Title: Hexokinase-1 (HK1) in Homo sapiens (entries 1 to 256 of 1284)

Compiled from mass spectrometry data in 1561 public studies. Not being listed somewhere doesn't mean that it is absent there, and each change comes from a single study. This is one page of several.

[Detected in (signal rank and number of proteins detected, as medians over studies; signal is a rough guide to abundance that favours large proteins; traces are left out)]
- perirhinal cortex [no. 12 of 4900 (1 study)]
- CA1 region of hippocampus [no. 15 of 5300 (1 study)]
- entorhinal cortex [no. 18 of 4800 (1 study)]
- premotor cortex [no. 16 of 3700 (1 study)]
- hippocampal graft (Homo sapiens with Mus musculus) [no. 37 of 7600 (1 study)]
- valve interstitial cells [no. 66 of 7600 (1 study)]
- MCF7 and T47D cells [no. 69 of 7400 (1 study)]
- dentate gyrus [no. 56 of 4900 (1 study)]
- iPSC-derived cardioids [no. 55 of 4600 (1 study)]
- temporal cortex [no. 56 of 4800 (2 studies, 37 to 76)]
- osteoblasts [no. 70 of 7100 (1 study)]
- right atrium [no. 61 of 5200 (2 studies, 49 to 73)]
- prefrontal cortex [no. 35 of 1600 (3 studies, 28 to 56)]
- pericytes [no. 79 of 6500 (1 study)]
- cerebral cortex [no. 68 of 4600 (6 studies, 23 to 260)]
- sperm [no. 51 of 2600 (9 studies, middle half 49 to 68)]
- differentiated neurons [no. 58 of 3200 (1 study)]
- myospheres [no. 51 of 2500 (1 study)]
- hippocampus [no. 68 of 4100 (4 studies, 16 to 96)]
- cerebellum [no. 69 of 3700 (5 studies, 31 to 150)]
- CD4+CCR6+ T cells [no. 82 of 5000 (1 study)]
- hepatic stellate cells [no. 94 of 6400 (1 study)]
- left atrium [no. 86 of 5300 (1 study)]
- astrocytes (Homo sapiens with Human immunodeficiency virus 1 with Severe acute respiratory syndrome coronavirus 2) [no. 91 of 5600 (1 study)]
- placenta barrier model [no. 100 of 7000 (1 study)]
- GSC456 glioblastoma stem cells [no. 100 of 7000 (1 study)]
- brainstem [no. 80 of 4000 (1 study)]
- Purkinje cells [no. 74 of 3400 (1 study)]
- cortical organoids [no. 90 of 4900 (4 studies, 50 to 200)]
- astrocytes (Homo sapiens with Severe acute respiratory syndrome coronavirus 2) [no. 98 of 5600 (1 study)]
- DKFZ-BT66 cells [no. 100 of 5700 (1 study)]
- olfactory bulb [no. 73 of 3000 (2 studies, 68 to 78)]
- giant cell tumor of bone cells [no. 110 of 7000 (1 study)]
- frontal cortex [no. 80 of 3500 (6 studies, 40 to 170)]
- iPSC-derived astrocytes (Homo sapiens with JC polyomavirus) [no. 120 of 7600 (1 study)]
- brain [no. 86 of 3800 (7 studies, 9 to 180)]
- pericytes (Homo sapiens with Human immunodeficiency virus 1 with Severe acute respiratory syndrome coronavirus 2) [no. 110 of 6500 (1 study)]
- UPMM2 cells [no. 76 of 3000 (1 study)]
- pleura [no. 110 of 5500 (1 study)]
- N/TERT-1 keratinocytes [no. 120 of 6900 (1 study)]
- substantia nigra [no. 84 of 3200 (4 studies, 42 to 130)]
- K029A cells [no. 120 of 6600 (1 study)]
- peripheral blood mononuclear cells [no. 120 of 5900 (5 studies, 79 to 410)]
- RH36 cells [no. 100 of 4300 (1 study)]
- kidney tubular epithelial cells [no. 150 of 9200 (1 study)]
- HBLAK cells [no. 79 of 2400 (1 study)]
- TT cells [no. 150 of 8100 (1 study)]
- prostate tumor orthograft (Homo sapiens with Mus musculus) [no. 90 of 3000 (1 study)]
- MDA-MB-435 cells [no. 75 of 2000 (1 study)]
- pericytes (Homo sapiens with Severe acute respiratory syndrome coronavirus 2) [no. 140 of 6500 (1 study)]
- medulloblastoma tumor [no. 150 of 8300 (1 study)]
- middle temporal gyrus [no. 97 of 3200 (1 study)]
- left ventricle [no. 130 of 5600 (4 studies, 86 to 250)]
- UPMM3 cells [no. 98 of 3200 (1 study)]
- iPSC-derived neural cells [no. 160 of 8300 (1 study)]
- U-87 MG cells [no. 130 of 5200 (4 studies, 71 to 140)]
- induced neurons [no. 140 of 5900 (5 studies, 78 to 690)]
- 1321N1 cells [no. 190 of 11000 (1 study)]
- craniopharyngioma [no. 110 of 3600 (1 study)]
- COR-L24 cells [no. 170 of 8500 (1 study)]
- sensorimotor cortex [no. 100 of 3200 (1 study)]
- NCI-H292 cells [no. 83 of 2000 (1 study)]
- OKF6/TERT1 cells [no. 120 of 4100 (1 study)]
- proximal tubular epithelial cells [no. 150 of 6400 (1 study)]
- amygdala [no. 81 of 1700 (1 study)]
- memory T cells [no. 150 of 5500 (1 study)]
- iPSC-derived neuronal cells [no. 180 of 7600 (1 study)]
- ReN-derived astrocytes [no. 97 of 2300 (1 study)]
- HSMM-C3 cells [no. 130 of 4100 (1 study)]
- head and neck squamous cell carcinoma tumor [no. 200 of 9200 (1 study)]
- naive T cells [no. 150 of 5400 (1 study)]
- skin tumor [no. 170 of 6500 (1 study)]
- KYSE-270 cells [no. 190 of 8300 (1 study)]
- PC-3 cells [no. 160 of 5800 (10 studies, middle half 120 to 300)]
- cancer-associated fibroblasts [no. 180 of 6700 (2 studies, 160 to 190)]
- ovarian carcinoma [no. 140 of 4400 (1 study)]
- HFFF-TERT fibroblasts (Homo sapiens with Vaccinia virus) [no. 180 of 6900 (2 studies, 120 to 240)]
- internal thoracic artery endothelial cells [no. 120 of 3000 (1 study)]
- iPSC-derived neurons [no. 180 of 6800 (6 studies, 120 to 910)]
- HFFF-TERT fibroblasts [no. 190 of 6900 (2 studies, 110 to 260)]
- retina [no. 140 of 4100 (2 studies, 63 to 220)]
- occipital cortex [no. 140 of 3800 (1 study)]
- Hs 578T cells [no. 170 of 5800 (1 study)]
- macrophages [no. 140 of 3600 (2 studies, 81 to 190)]
- HFFF-TERT fibroblasts (Homo sapiens with Human betaherpesvirus 5) [no. 190 of 7000 (2 studies, 150 to 230)]
- midbrain organoids [no. 150 of 4400 (2 studies, 100 to 200)]
- PC-3 and PC-3M cells [no. 120 of 2600 (1 study)]
- mitral valve [no. 130 of 3000 (1 study)]
- iris [no. 120 of 2800 (1 study)]
- UPMD2 cells [no. 130 of 3200 (1 study)]
- tumor pericytes [no. 180 of 5600 (1 study)]
- nasal epithelium ALI culture (Homo sapiens with Severe acute respiratory syndrome coronavirus 2) [no. 160 of 4300 (1 study)]
- honeycomb cyst airway [no. 140 of 3500 (1 study)]
- U251 cells [no. 180 of 5400 (3 studies, 160 to 380)]
- MRC-5 cells (Homo sapiens with Simian adenovirus Y25 with Severe acute respiratory syndrome coronavirus 2) [no. 190 of 5900 (1 study)]
- cartilage chondrocytes [no. 140 of 3100 (1 study)]
- nasal epithelium ALI culture [no. 160 of 4300 (1 study)]
- 1BR3-hTERT cells [no. 220 of 7400 (1 study)]
- differentiated neural progenitor cells [no. 190 of 5900 (1 study)]
- Tig120 fibroblasts [no. 150 of 3500 (1 study)]
- heart left ventricle [no. 140 of 3100 (5 studies, 120 to 450)]
- WM239A cells [no. 210 of 7200 (1 study)]
- CD4+ T cells [no. 180 of 5200 (4 studies, 91 to 470)]
- temporal lobe [no. 160 of 3800 (1 study)]
- CD3+ T cells [no. 140 of 3100 (1 study)]
- HFFF2 cells (Homo sapiens with Human betaherpesvirus 5) [no. 210 of 6800 (1 study)]
- synovial membrane [no. 220 of 7000 (1 study)]
- limbal epithelial stem cells [no. 170 of 4100 (1 study)]
- cardiac organoids [no. 190 of 5200 (2 studies, 99 to 280)]
- blood platelets [no. 120 of 1900 (3 studies, 84 to 250)]
- cardiac microtissue [no. 150 of 3300 (1 study)]
- fibroblasts (Homo sapiens with Human betaherpesvirus 5) [no. 220 of 6900 (1 study)]
- pancreatic neuroendocrine neoplasm [no. 220 of 7000 (1 study)]
- glioblastoma cells [no. 180 of 4800 (6 studies, 120 to 690)]
- motor cortex [no. 150 of 3000 (1 study)]
- HFF-1 cells (Homo sapiens with Human betaherpesvirus 5) [no. 190 of 5100 (1 study)]
- small airway [no. 140 of 2600 (1 study)]
- meningioma [no. 120 of 2100 (1 study)]
- chronic lymphocytic leukemia cells [no. 170 of 3800 (3 studies, 140 to 320)]
- lentoid bodies [no. 260 of 8700 (1 study)]
- glioblastoma tumor [no. 160 of 3100 (1 study)]
- iPSC-derived cardiac cells [no. 230 of 6800 (1 study)]
- skin-derived mast cells [no. 180 of 4100 (1 study)]
- parietal cortex [no. 170 of 3700 (1 study)]
- urothelial tumor cells [no. 170 of 3700 (1 study)]
- myocardium [no. 150 of 2800 (1 study)]
- SW1710 cells [no. 140 of 2500 (1 study)]
- BT-474 cells [no. 220 of 5800 (4 studies, 36 to 510)]
- retinal pigment epithelium [no. 240 of 7100 (1 study)]
- platelets [no. 160 of 3100 (7 studies, 85 to 540)]
- breast cell lines [no. 140 of 2300 (1 study)]
- iPSC-derived cardiomyocytes [no. 200 of 4600 (8 studies, middle half 68 to 570)]
- induced regulatory T cells [no. 170 of 3500 (1 study)]
- tumor [no. 230 of 6200 (1 study)]
- endothelial cells [no. 150 of 2700 (2 studies, 120 to 190)]
- interventricular septum [no. 220 of 5400 (1 study)]
- white matter [no. 140 of 2000 (6 studies, 32 to 350)]
- urothelial tumoroids [no. 190 of 3800 (1 study)]
- ovarian clear cell carcinoma cells [no. 240 of 6100 (1 study)]
- bone marrow mesenchymal stromal cells [no. 220 of 4800 (2 studies, 180 to 250)]
- bone marrow stromal cells [no. 160 of 2800 (2 studies, 140 to 190)]
- SK-N-BE(2) cells [no. 250 of 6600 (2 studies, 200 to 300)]
- liver sinusoidal endothelial cells [no. 260 of 6800 (1 study)]
- conventional CD4+ T cells [no. 170 of 3000 (1 study)]
- paraganglioma [no. 180 of 3500 (1 study)]
- adipose tissue mast cells [no. 170 of 3000 (1 study)]
- regulatory T cells [no. 180 of 3100 (1 study)]
- epithelium overlying fibroblastic foci [no. 160 of 2500 (1 study)]
- RC-K8 cells [no. 280 of 7800 (1 study)]
- organotypic epidermis [no. 260 of 6700 (1 study)]
- skin mast cells [no. 170 of 2900 (1 study)]
- medulloblastoma [no. 280 of 7700 (2 studies, 140 to 410)]
- iPSC-derived macrophages [no. 210 of 4500 (4 studies, 180 to 490)]
- SU.86.86 cells [no. 280 of 7900 (1 study)]
- iPSC-derived microglia [no. 220 of 4800 (4 studies, 83 to 740)]
- SF188 cells [no. 170 of 2800 (1 study)]
- mammary xenograft tumor (Homo sapiens with Mus musculus) [no. 290 of 8100 (1 study)]
- hTERT RPE-1 cells [no. 270 of 7100 (3 studies, 130 to 570)]
- HFFF-TERT fibroblasts (Homo sapiens with human cytomegalovirus) [no. 240 of 5800 (1 study)]
- GP2d cells [no. 260 of 6200 (1 study)]
- left ventricle myocardium [no. 170 of 2700 (2 studies, 130 to 210)]
- osteosarcoma cells [no. 280 of 7100 (1 study)]
- monocytes (Homo sapiens with Zika virus) [no. 180 of 2800 (1 study)]
- iPS cells [no. 190 of 3400 (5 studies, 140 to 550)]
- thyroid gland [no. 210 of 4000 (3 studies, 210 to 320)]
- HK-2 cells (Homo sapiens with Severe acute respiratory syndrome coronavirus 2) [no. 220 of 4300 (1 study)]
- fibroblasts (Homo sapiens with human cytomegalovirus) [no. 270 of 6600 (1 study)]
- BJ-5ta cells [no. 270 of 6400 (1 study)]
- 3D bone model [no. 200 of 3300 (1 study)]
- NB1 cells [no. 310 of 8300 (2 studies, 56 to 570)]
- SNU-C5 cells (Homo sapiens with Escherichia coli) [no. 330 of 9100 (1 study)]
- activated CD4+ T cells [no. 200 of 3400 (1 study)]
- bone marrow stromal stem cells [no. 210 of 3700 (1 study)]
- peripheral blood AML blasts [no. 260 of 5500 (1 study)]
- CD4+ CAR-T cells [no. 260 of 5100 (1 study)]
- right atrial appendage [no. 230 of 3900 (1 study)]
- MDA-MB-415 cells [no. 230 of 4000 (1 study)]
- SK-N-BE(2) cells (Homo sapiens with Human alphaherpesvirus 3) [no. 270 of 5600 (1 study)]
- HPNE cells [no. 260 of 4900 (1 study)]
- astrocytes [no. 230 of 4000 (3 studies, 56 to 350)]
- right ventricle myocardium [no. 190 of 2600 (1 study)]
- gastric tumor tissue immune cells [no. 150 of 1600 (1 study)]
- bone marrow mesenchymal stem cells [no. 230 of 4000 (3 studies, 88 to 1100)]
- TIG-3 cells [no. 300 of 6700 (1 study)]
- pheochromocytoma cells [no. 220 of 3600 (1 study)]
- KM12L4a cells [no. 280 of 5600 (1 study)]
- A549-hACE2 cells [no. 300 of 6700 (1 study)]
- SUM159PT cells [no. 280 of 5600 (6 studies, 140 to 390)]
- embryonic stem cells [no. 310 of 7100 (6 studies, 110 to 460)]
- cerebral organoids [no. 280 of 5700 (8 studies, middle half 160 to 660)]
- brain microvascular endothelial cells [no. 260 of 4900 (5 studies, 210 to 900)]
- HCCLM3 cells [no. 290 of 5800 (1 study)]
- SNU-C5 cells [no. 330 of 8000 (1 study)]
- iPSC-derived endothelial cells [no. 310 of 6700 (1 study)]
- ARPE-19 cells [no. 300 of 6600 (2 studies, 170 to 440)]
- fibroblasts (Homo sapiens with Murine respirovirus) [no. 320 of 7300 (1 study)]
- peripheral blood leukemia cells [no. 280 of 5600 (3 studies, 270 to 360)]
- mesangial cells [no. 320 of 6800 (1 study)]
- MDA-MB-468 cells [no. 290 of 5600 (5 studies, 200 to 500)]
- NCI-H1568 cells [no. 320 of 7200 (1 study)]
- ovarian tumor [no. 330 of 7300 (3 studies, 310 to 340)]
- HFFF2 cells [no. 320 of 6700 (1 study)]
- kidney tubulointerstitium [no. 320 of 6800 (1 study)]
- U1 cells (Homo sapiens with Human immunodeficiency virus 1) [no. 310 of 6400 (1 study)]
- breast tumor [no. 220 of 3200 (9 studies, middle half 170 to 280)]
- pancreatic duct-like organoids [no. 280 of 5200 (2 studies, 230 to 330)]
- A549-hACE2 cells (Homo sapiens with Severe acute respiratory syndrome coronavirus 2) [no. 320 of 6700 (1 study)]
- AML blasts [no. 300 of 5800 (2 studies, 280 to 310)]
- LX-2 cells [no. 340 of 7300 (2 studies, 280 to 400)]
- BPH1 cells [no. 160 of 1600 (1 study)]
- NT2-D1 cells [no. 270 of 4800 (1 study)]
- dorsolateral prefrontal cortex [no. 210 of 2800 (1 study)]
- cortical neurons [no. 180 of 2200 (1 study)]
- OCI-Ly1 cells [no. 350 of 7900 (1 study)]
- SiHa cells (Homo sapiens with Human papillomavirus type 16) [no. 250 of 3900 (1 study)]
- neuroepithelial stem cells [no. 230 of 3200 (1 study)]
- MEL202 R625G-DEG cells [no. 360 of 7900 (1 study)]
- LNCaP AI cells [no. 330 of 6700 (1 study)]
- brain parenchyma [no. 97 of 570 (1 study)]
- metastatic tumor [no. 190 of 2100 (1 study)]
- HUVEC [no. 320 of 6000 (7 studies, 110 to 660)]
- dermal lymphatic endothelial cells [no. 280 of 4600 (1 study)]
- HBEC3-KT cells [no. 280 of 4600 (1 study)]
- MDA-MB-231-LM2 cells [no. 310 of 5600 (1 study)]
- fibroblasts [no. 310 of 5700 (6 studies, 240 to 460)]
- cervical squamous cell carcinoma cells [no. 330 of 6300 (1 study)]
- induced pluripotent stem cells [no. 350 of 7000 (20 studies, middle half 240 to 430)]
- GAMG cells [no. 350 of 7000 (2 studies, 200 to 500)]
- glioblastoma stem cells [no. 230 of 2900 (2 studies, 95 to 360)]
- esophagus [no. 220 of 2800 (6 studies, 100 to 650)]
- synovial fibroblasts [no. 200 of 2200 (3 studies, 150 to 1300)]
- RERF-LC-KJ cells [no. 250 of 3300 (1 study)]
- mesenchymal stem cells [no. 300 of 4800 (4 studies, 200 to 520)]
- CD8+ CAR-T cells [no. 350 of 6400 (1 study)]
- QH cells [no. 260 of 3500 (1 study)]
- H4 cells [no. 310 of 5100 (1 study)]
- VM-Cub-1 cells [no. 220 of 2400 (1 study)]
- spinal cord [no. 130 of 820 (1 study)]
- epidermal keratinocytes [no. 240 of 2900 (3 studies, 160 to 670)]
- SK-N-SH cells (Homo sapiens with Severe acute respiratory syndrome coronavirus 2) [no. 300 of 4600 (1 study)]
- 92-1 cells [no. 240 of 2900 (1 study)]
- iPSC-derived dopaminergic neurons [no. 410 of 8800 (1 study)]
- pancreatic tumor epithelium [no. 250 of 3200 (1 study)]
- U2OS cells [no. 330 of 5400 (17 studies, middle half 190 to 540)]
- occipital artery [no. 290 of 4200 (1 study)]
- meninges [no. 240 of 2800 (2 studies, 34 to 440)]
- cortical plate [no. 230 of 2600 (1 study)]
- EA.hy926 cells [no. 400 of 7900 (2 studies, 230 to 580)]
- MCF7 cells [no. 300 of 4200 (36 studies, middle half 210 to 450)]
- N/TERT keratinocytes [no. 320 of 4700 (1 study)]
- SCC13 cells [no. 300 of 4400 (1 study)]
- WI-38 cells [no. 230 of 2500 (1 study)]
- glioma stem cells [no. 340 of 5300 (2 studies, 280 to 400)]
- articular chondrocytes [no. 400 of 7200 (1 study)]
- colon goblet cells [no. 380 of 6800 (1 study)]
- low-grade serous ovarian cancer cells [no. 270 of 3400 (1 study)]